## LManI (Alpha-mannosidase) in Drosophila melanogaster [Q9VKV2]

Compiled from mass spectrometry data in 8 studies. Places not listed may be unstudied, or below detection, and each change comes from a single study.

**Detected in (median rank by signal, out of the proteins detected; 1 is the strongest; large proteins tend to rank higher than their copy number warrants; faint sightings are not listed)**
• prepupa	no. 1000 of 6900 (1 study)
• midgut	no. 460 of 1400 (1 study)
• larva	no. 2200 of 5100 (2 studies, 1400 to 3000)
• head	no. 3100 of 5500 (2 studies, 2500 to 3600)
• testis	no. 3200 of 5700 (1 study)

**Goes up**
• indirect flight muscles of adult Drosophila melanogaster | salm knockdown vs wild type | 2.3× (n=2)

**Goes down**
• dissected guts of adult male Drosophila melanogaster | P. entomophila infection (6 h) vs uninfected | 1.9× (n=5)
• dissected guts of adult male Drosophila melanogaster | P. entomophila infection (16 h) vs uninfected | 2.5× (n=5)
• dissected guts of adult female Drosophila melanogaster | P. entomophila infection (16 h) vs uninfected | 5.3× (n=5)